PF3D7_0828800, GPI-anchored micronemal antigen, Plasmodium falciparum

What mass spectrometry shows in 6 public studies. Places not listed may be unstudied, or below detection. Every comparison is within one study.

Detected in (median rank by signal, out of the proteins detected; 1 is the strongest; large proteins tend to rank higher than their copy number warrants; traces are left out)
- stage V gametocytes; #580 of 2300 (1 study)
- cultured cells (Plasmodium falciparum with Homo sapiens); #740 of 2500 (1 study)
- gametocytes; #1100 of 4300 (1 study)
- cultured cells; #1500 of 3800 (2 studies, 1100 to 2000)
- asexual blood stage (Plasmodium falciparum with Homo sapiens); #3600 of 5900 (1 study)

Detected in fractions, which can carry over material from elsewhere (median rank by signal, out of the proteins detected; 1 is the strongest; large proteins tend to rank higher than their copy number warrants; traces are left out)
- gametocytes, 25-35% sucrose fraction; #210 of 1600 (1 study)
- gametocytes, 45-60% sucrose fraction; #220 of 1700 (1 study)
- gametocytes, 35-45% sucrose fraction; #240 of 1700 (1 study)

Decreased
- GID2 knockout vs wild type [Plasmodium falciparum parasites in cultured human red blood cells, whole cell lysate]: 1.7-fold (n=5)